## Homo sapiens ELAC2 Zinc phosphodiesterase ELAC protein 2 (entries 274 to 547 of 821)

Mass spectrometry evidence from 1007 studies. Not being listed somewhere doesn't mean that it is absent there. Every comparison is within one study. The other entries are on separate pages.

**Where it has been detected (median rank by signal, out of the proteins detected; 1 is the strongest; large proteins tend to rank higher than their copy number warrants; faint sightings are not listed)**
  SCC61 cells; rank 1300 of 3300 (1 study)
  epithelial cells; rank 1200 of 2900 (1 study)
  SQ20B cells; rank 1300 of 3200 (1 study)
  KM12C cells; rank 1900 of 6800 (1 study)
  KG-1 cells; rank 1800 of 6000 (1 study)
  MV4-11 cells; rank 1800 of 6300 (6 studies, 1600 to 2500)
  SK-MEL-2 cells; rank 1800 of 6600 (1 study)
  451Lu cells; rank 1400 of 4000 (1 study)
  BT-474 cells; rank 1700 of 5800 (4 studies, 1200 to 2300)
  NCI-H838 cells; rank 1300 of 3100 (1 study)
  PSN1 cells; rank 2200 of 8900 (1 study)
  RD cells (Homo sapiens with Enterovirus A71); rank 1200 of 2600 (1 study)
  blood outgrowth endothelial cells; rank 2100 of 8300 (1 study)
  iPSC-derived cardiac cells; rank 1900 of 6800 (1 study)
  MD55A3 cells; rank 2000 of 7700 (1 study)
  ALL-SIL cells; rank 1300 of 3300 (1 study)
  OVSAHO cells; rank 1600 of 5000 (1 study)
  Caki-1 cells; rank 1200 of 2800 (2 studies, 1100 to 1400)
  A375R cells; rank 1700 of 5600 (1 study)
  skeletal muscle fibers; rank 1300 of 3200 (1 study)
  liver sinusoidal endothelial cells; rank 1900 of 6800 (1 study)
  U2OS cells; rank 1600 of 5000 (19 studies, middle half 1300 to 2000)
  HMC3 cells; rank 2100 of 8100 (2 studies, 1200 to 3000)
  blastocyst; rank 1800 of 5800 (1 study)
  SK-BR-3 cells; rank 1800 of 5600 (3 studies, 830 to 2600)
  NCI-H2030 cells; rank 1800 of 5600 (2 studies, 1500 to 2100)
  OV231 cells; rank 2000 of 7200 (1 study)
  liver endothelial cells; rank 2200 of 8400 (1 study)
  NCI-H292 cells; rank 1100 of 2000 (1 study)
  92-1 cells; rank 1300 of 2900 (1 study)
  SK-N-SH cells; rank 1400 of 3300 (1 study)
  KURAMOCHI cells; rank 1700 of 5100 (1 study)
  HSC-6 cells; rank 1400 of 3200 (1 study)
  kidney tubulointerstitium; rank 2000 of 6800 (1 study)
  iPSC-derived myoblasts; rank 1800 of 5700 (1 study)
  Huh7 cells (Homo sapiens with SARS coronavirus); rank 1900 of 6500 (1 study)
  colon organoids; rank 1800 of 5400 (2 studies, 1500 to 2000)
  SKM-1 cells; rank 1900 of 6000 (1 study)
  H226 cells; rank 1400 of 3100 (1 study)
  HPNE cells; rank 1700 of 4900 (1 study)
  HSB-2 cells; rank 1400 of 3300 (1 study)
  H292 cells; rank 990 of 1700 (1 study)
  cortical plate; rank 1200 of 2600 (1 study)
  hematopoietic stem cells; rank 1400 of 3500 (1 study)
  OCI-AML2 cells; rank 1800 of 5200 (2 studies, 1300 to 2300)
  K029A cells; rank 2000 of 6600 (1 study)
  HFF-1 cells (Homo sapiens with Human betaherpesvirus 5); rank 1700 of 5100 (1 study)
  SK-N-BE(2) cells; rank 2000 of 6600 (2 studies, 1100 to 2900)
  dermal microvascular endothelial cells; rank 2000 of 6700 (2 studies, 1500 to 2500)
  CD4+ T cells; rank 2200 of 7700 (2 studies, 1900 to 2500)
  SCC-25 cells; rank 1400 of 3300 (1 study)
  luminal progenitor cells; rank 1900 of 5800 (1 study)
  BT-20 cells; rank 1900 of 6000 (2 studies, 1800 to 2100)
  retinal pigment epithelium; rank 2100 of 7100 (1 study)
  bone marrow mesenchymal stem cells; rank 2100 of 7100 (1 study)
  LN-18 cells; rank 1200 of 2300 (1 study)
  KG-1a cells; rank 1900 of 6000 (1 study)
  PC-3 cells; rank 2000 of 6400 (9 studies, middle half 2000 to 2200)
  low-grade serous ovarian carcinoma cell lines; rank 1800 of 5500 (1 study)
  SK-N-SH cells (Homo sapiens with West Nile virus); rank 1400 of 3200 (1 study)
  Panc 10.05 cells; rank 1900 of 5500 (1 study)
  Mono-Mac-6 cells; rank 1900 of 6000 (1 study)
  HLE-B3 cells; rank 1700 of 4600 (1 study)
  AML blasts; rank 1900 of 5800 (2 studies, 1000 to 2800)
  THP-1 cells; rank 1900 of 5900 (12 studies, middle half 1300 to 2500)
  lung microvascular endothelial cells; rank 1700 of 4600 (1 study)
  AC16 cells (Homo sapiens with Severe acute respiratory syndrome coronavirus 2); rank 1700 of 4400 (1 study)
  BT40 cells; rank 1700 of 4600 (1 study)
  bone marrow plasma cells; rank 2000 of 5900 (1 study)
  aortic endothelial cells; rank 2000 of 6100 (2 studies, 1600 to 2500)
  memory T cells; rank 1900 of 5500 (1 study)
  LN-229 cells; rank 1400 of 2900 (1 study)
  H4 neuroglioma cells; rank 1500 of 3500 (1 study)
  JeKo-1 cells; rank 1900 of 5500 (1 study)
  vertebra; rank 2000 of 5700 (1 study)
  ChiPS4 cells; rank 1600 of 3900 (1 study)
  ME-1 cells; rank 2000 of 5800 (1 study)
  Huh7 cells (Homo sapiens with Zika virus); rank 1100 of 1800 (1 study)
  AMO-1 cells; rank 1600 of 3900 (2 studies, 1400 to 1800)
  gastric cancer cell lines; rank 2300 of 7500 (1 study)
  PEO1 cells; rank 2100 of 6300 (1 study)
  SH-SY5Y cells; rank 2200 of 7300 (14 studies, middle half 1600 to 2400)
  MKN cells; rank 1200 of 2200 (1 study)
  HUVEC; rank 2100 of 6500 (5 studies, 1500 to 2600)
  SK-N-SH cells (Homo sapiens with Japanese encephalitis virus); rank 1500 of 3200 (1 study)
  trophoblast stem cells; rank 1900 of 5200 (2 studies, 1700 to 2100)
  H4 cells; rank 1900 of 5100 (1 study)
  patient-derived tumoroids; rank 2100 of 6600 (1 study)
  SK-MEL-239 cells; rank 1800 of 4700 (1 study)
  HepG2 cells; rank 2100 of 6200 (19 studies, middle half 1800 to 2500)
  AGS cells; rank 1900 of 5300 (3 studies, 1600 to 2000)
  Huh7 cells (Homo sapiens with Poliovirus); rank 1100 of 1800 (1 study)
  SK-MEL-147 cells; rank 2400 of 8000 (1 study)
  SEM cells; rank 2400 of 8100 (1 study)
  kidney tubular epithelial cells; rank 2600 of 9200 (1 study)
  OE19 cells; rank 1500 of 3200 (1 study)
  activated CD4+ T cells; rank 1600 of 3400 (1 study)
  MRC-5 cells (Homo sapiens with Simian adenovirus Y25 with Severe acute respiratory syndrome coronavirus 2); rank 2100 of 5900 (1 study)
  melanoma; rank 2300 of 7400 (2 studies, 1300 to 3300)
  endothelial cells; rank 1800 of 4300 (1 study)
  HFE cells; rank 1100 of 1700 (1 study)
  brain microvascular endothelial cells; rank 1900 of 4900 (5 studies, 1400 to 3100)
  HEL cells; rank 2000 of 5500 (1 study)
  mobilized peripheral blood CD34+ cells; rank 2500 of 8300 (1 study)
  peripheral blood AML blasts; rank 2000 of 5500 (1 study)
  HD-MB03 cells; rank 1800 of 4300 (2 studies, 880 to 2700)
  HK-2 cells (Homo sapiens with Severe acute respiratory syndrome coronavirus 2); rank 1800 of 4300 (1 study)
  HMEC-1 cells; rank 1600 of 3300 (1 study)
  UMRC-2 cells; rank 1300 of 2400 (1 study)
  SKOV3-IP1 cells; rank 2200 of 6300 (1 study)
  osteoblasts; rank 2300 of 7100 (1 study)
  BxPC-3 cells; rank 1600 of 3400 (2 studies)
  CD4+CCR6+ T cells; rank 1900 of 5000 (1 study)
  MDA-MB-415 cells; rank 1800 of 4000 (1 study)
  SK-OV-3 cells; rank 1900 of 4900 (1 study)
  iPSC-derived neural cells; rank 2500 of 8300 (1 study)
  iPSC-derived cardiomyocytes; rank 2200 of 6200 (5 studies, 1600 to 3200)
  diffuse intrinsic pontine glioma cells; rank 1400 of 2600 (1 study)
  CHLA-266 cells; rank 1500 of 2700 (1 study)
  LX-2 cells; rank 2400 of 7300 (2 studies, 1900 to 2800)
  hCMEC/D3 cells; rank 2100 of 5500 (2 studies, 1500 to 2700)
  induced neurons; rank 2300 of 6700 (4 studies, 1600 to 2900)
  naive T cells; rank 2100 of 5400 (1 study)
  lentoid bodies; rank 2600 of 8700 (1 study)
  acute myeloid leukemia cells; rank 1900 of 4300 (1 study)
  neural stem cells; rank 2600 of 8400 (2 studies)
  KM12SM cells; rank 2300 of 6700 (1 study)
  IMR-32 cells; rank 1600 of 3200 (1 study)
  cancer-associated fibroblasts; rank 2300 of 6700 (2 studies, 2300 to 2400)
  jejunal enteroids; rank 2300 of 6700 (1 study)
  choroid plexus organoids; rank 2300 of 6300 (1 study)
  iPSC-derived neuronal cells; rank 2500 of 7600 (1 study)
  hESC-derived organoids; rank 2400 of 7200 (1 study)
  SK-N-BE(2)-C cells; rank 2000 of 4700 (1 study)
  urothelial tumoroids; rank 1800 of 3800 (1 study)
  iPSC-derived microglia; rank 2400 of 6700 (2 studies, 2000 to 2800)
  iPSC-derived cardiomyocyte differentiation culture; rank 1900 of 4400 (1 study)
  DKFZ-BT40 cells; rank 2200 of 5600 (1 study)
  Huh7 cells (Homo sapiens with Dengue virus); rank 1200 of 1800 (1 study)
  HepAD38 cells; rank 1900 of 4400 (1 study)
  medulloblastoma; rank 2600 of 7700 (2 studies, 2100 to 3000)
  VCaP cells; rank 2300 of 6300 (2 studies, 2200 to 2500)
  NCI-H660 cells; rank 2900 of 9500 (1 study)
  foreskin fibroblasts; rank 2500 of 7200 (1 study)
  DKFZ-BT66 cells; rank 2200 of 5700 (1 study)
  colorectal cancer organoids; rank 2400 of 6300 (2 studies, 2000 to 2700)
  fibroblasts; rank 2500 of 6800 (5 studies, 1000 to 3000)
  MRC-5 cells; rank 2100 of 4700 (2 studies, 1800 to 2300)
  Calu-3 cells; rank 2600 of 7400 (2 studies, 1900 to 3300)
  BLM cells; rank 2600 of 7700 (1 study)
  RCC4 cells; rank 2400 of 6300 (1 study)
  GAMG cells; rank 2500 of 7000 (2 studies, 2000 to 3100)
  HFFF2 cells; rank 2500 of 6700 (1 study)
  CD8+ CAR-T cells; rank 2400 of 6400 (1 study)
  Hs 766T cells; rank 1600 of 2700 (1 study)
  iPSC-derived astrocytes (Homo sapiens with JC polyomavirus); rank 2700 of 7600 (1 study)
  Calu-3 cells (Homo sapiens with Severe acute respiratory syndrome coronavirus 2); rank 2600 of 7400 (3 studies, 1900 to 3300)
  T47D cells; rank 2000 of 4300 (8 studies, middle half 1800 to 2100)
  HMy2.C1R cells; rank 2700 of 7700 (1 study)
  OE33 cells; rank 2100 of 4600 (2 studies, 1800 to 2400)
  astrocytes (Homo sapiens with Human immunodeficiency virus 1 with Severe acute respiratory syndrome coronavirus 2); rank 2300 of 5600 (1 study)
  H441 cells; rank 2700 of 7600 (3 studies, 1600 to 3300)
  SK-N-SH cells (Homo sapiens with Severe acute respiratory syndrome coronavirus 2); rank 2100 of 4600 (1 study)
  SK-HEP-1 cells; rank 1900 of 3600 (1 study)
  HPDE cells; rank 1600 of 2500 (1 study)
  N/TERT-1 keratinocytes; rank 2600 of 6900 (1 study)
  RERF-LC-KJ cells; rank 1800 of 3300 (1 study)
  IMR-90 cells; rank 2700 of 7500 (1 study)
  peripheral blood leukocytes; rank 2000 of 4100 (1 study)
  C1R cells; rank 1500 of 2200 (1 study)
  NCI-H1650 cells; rank 1800 of 3300 (1 study)
  KCNR cells; rank 3000 of 8700 (1 study)
  pancreatic cancer cells; rank 2500 of 6300 (3 studies, 1600 to 2700)
  pericytes; rank 2600 of 6500 (1 study)
  transplanted colon organoids; rank 2200 of 4700 (1 study)
  SUIT-2 cells; rank 1400 of 2100 (1 study)
  BE(2)-C cells; rank 2300 of 5400 (2 studies, 1500 to 3200)
  MNT-1 cells; rank 2400 of 5800 (2 studies, 1300 to 3500)
  UPMM3 cells; rank 1800 of 3200 (1 study)
  pericytes (Homo sapiens with Human immunodeficiency virus 1 with Severe acute respiratory syndrome coronavirus 2); rank 2600 of 6500 (1 study)
  QH cells; rank 1900 of 3500 (1 study)
  NUGC cells; rank 1500 of 2200 (1 study)
  RPTEC/TERT1 cells; rank 2000 of 4000 (1 study)
  BeWo b30 cells; rank 2000 of 4000 (1 study)
  peripheral blood leukemia cells; rank 2400 of 5600 (3 studies, 2100 to 2600)
  astrocytes (Homo sapiens with Severe acute respiratory syndrome coronavirus 2); rank 2400 of 5600 (1 study)
  ACH-3P cells; rank 1700 of 2600 (1 study)
  skull; rank 2300 of 5100 (1 study)
  T cells; rank 2100 of 4200 (6 studies, 950 to 3300)
  prostate cancer organoids; rank 2700 of 7100 (1 study)
  CD34+ bone marrow cells; rank 2100 of 4100 (1 study)
  neuroblastoma cells; rank 1700 of 2700 (2 studies, 1000 to 2400)
  podocytes; rank 1800 of 2900 (1 study)
  kidney cortex; rank 2600 of 6200 (1 study)
  glioblastoma stem cells; rank 1900 of 3400 (1 study)
  MUTZ-3 cells; rank 2200 of 4200 (1 study)
  glioblastoma primary cells; rank 1900 of 3200 (1 study)
  proximal tubular epithelial cells; rank 2700 of 6400 (1 study)
  CD4+ CAR-T cells; rank 2400 of 5100 (1 study)
  hepatocytes; rank 2300 of 4600 (4 studies, 2200 to 2700)
  A431/CCKBR cells; rank 2000 of 3500 (1 study)
  A431 cells; rank 3000 of 8000 (2 studies, 2100 to 3900)
  mesenchymal stem cells; rank 2800 of 6900 (2 studies, 2300 to 3300)
  pancreas; rank 2600 of 6200 (3 studies, 2500 to 4000)
  HFF-1 cells; rank 2500 of 5400 (3 studies, 2200 to 2800)
  induced regulatory T cells; rank 2000 of 3500 (1 study)
  UPMM2 cells; rank 1800 of 3000 (1 study)
  pericytes (Homo sapiens with Severe acute respiratory syndrome coronavirus 2); rank 2700 of 6500 (1 study)
  SW1710 cells; rank 1700 of 2500 (1 study)
  KGN cells; rank 2300 of 4600 (2 studies, 2100 to 2400)
  leukemic stem/progenitor cells; rank 3000 of 7800 (1 study)
  BT12 cells; rank 1600 of 2400 (1 study)
  lung; rank 3200 of 8800 (3 studies, 2700 to 4900)
  medulloblastoma tumor; rank 3100 of 8300 (1 study)
  colorectal tumor; rank 3000 of 8000 (2 studies, 3000 to 3100)
  Mast97 cells; rank 3200 of 8700 (1 study)
  tumor; rank 2700 of 6200 (1 study)
  LPS141 cells; rank 2800 of 6600 (1 study)
  MAST109 cells; rank 3200 of 8700 (1 study)
  mesangial cells; rank 2800 of 6800 (1 study)
  HepaRG cells; rank 1700 of 2400 (1 study)
  pancreatic ductal adenocarcinoma xenograft (Homo sapiens with Mus musculus); rank 1800 of 2800 (1 study)
  adipocytes; rank 1900 of 3000 (1 study)
  metastatic pancreatic ductal adenocarcinoma tumor; rank 2900 of 7000 (1 study)
  brain; rank 2800 of 6300 (1 study)
  granulosa cells; rank 2400 of 4600 (3 studies, 1900 to 3900)
  pancreatic neuroendocrine neoplasm; rank 2900 of 7000 (1 study)
  coronary artery endothelial cells; rank 2200 of 3900 (2 studies, 1700 to 2600)
  cerebellum; rank 2200 of 3900 (1 study)
  iPSC-derived macrophages; rank 2800 of 6400 (2 studies, 2300 to 3300)
  astrocytes; rank 2200 of 4000 (3 studies, 1600 to 2700)
  CD8+ T cells; rank 1900 of 2900 (1 study)
  EBC-1 cells; rank 3000 of 7100 (1 study)
  neuroepithelial stem cells; rank 2000 of 3200 (1 study)
  primary hepatocytes; rank 2600 of 5400 (2 studies)
  ARPE-19 cells; rank 2900 of 6600 (2 studies, 2600 to 3200)
  placenta barrier model; rank 3000 of 7000 (1 study)
  trophectoderm stem cells; rank 2000 of 3000 (1 study)
  HCC1937 cells; rank 2300 of 4100 (1 study)
  OMM2.3 cells; rank 2100 of 3300 (1 study)
  cholangiocytes; rank 3100 of 7500 (1 study)
  SeAx cells; rank 2100 of 3500 (1 study)
  regulatory T cells; rank 2000 of 3100 (1 study)
  MCF7-TR cells; rank 2000 of 3100 (1 study)
  urothelial tumor cells; rank 2200 of 3700 (1 study)
  iPSC-derived endothelial cells; rank 3000 of 6700 (1 study)
  HGEK-16 gingival keratinocytes (Homo sapiens with Aggregatibacter aphrophilus); rank 2100 of 3300 (1 study)
  HGEK-16 gingival keratinocytes (Homo sapiens with Aggregatibacter actinomycetemcomitans); rank 2100 of 3300 (1 study)
  valve interstitial cells; rank 3100 of 7600 (1 study)
  cardiac organoids; rank 2900 of 6600 (1 study)
  ERα-CALUX cells; rank 2500 of 4700 (1 study)
  HGEK-16 gingival keratinocytes; rank 2000 of 3100 (1 study)
  double-positive cells; rank 2800 of 5800 (1 study)
  pluripotent stem cell-derived neurons; rank 2300 of 4100 (1 study)
  bone marrow stromal stem cells; rank 2200 of 3700 (1 study)
  lung adenocarcinoma cells; rank 3100 of 7100 (2 studies, 2500 to 3700)
  meibomian gland carcinoma cells; rank 2300 of 3800 (1 study)
  HGEK-16 gingival keratinocytes (Homo sapiens with Aggregatibacter aphrophilus with Aggregatibacter actinomycetemcomitans); rank 2100 of 3300 (1 study)
  colon goblet cells; rank 3100 of 6800 (1 study)
  brainstem organoids; rank 2100 of 3000 (1 study)
  peripheral blood mononuclear cells; rank 2900 of 6100 (4 studies, 1600 to 4500)
  THP-1 macrophages (Homo sapiens with Vaccinia virus); rank 3200 of 7200 (1 study)
  cerebral organoids; rank 3000 of 6500 (6 studies, 1500 to 3400)
  neurons; rank 2900 of 5800 (1 study)
  tonsil; rank 2700 of 5000 (1 study)
  thymus; rank 2100 of 3100 (1 study)
  differentiated neural progenitor cells; rank 3000 of 5900 (1 study)
  HPAF-II cells; rank 2700 of 4900 (1 study)
  dermal lymphatic endothelial cells; rank 2600 of 4600 (1 study)
  CuFi-5 cells; rank 2300 of 3700 (1 study)
  induced hepatocytes; rank 3000 of 5900 (1 study)
  LGG275 astrocytoma cells; rank 2800 of 5300 (1 study)
  skin fibroblasts; rank 2600 of 4400 (5 studies, 1500 to 5400)
  limbal epithelial stem cells; rank 2500 of 4100 (1 study)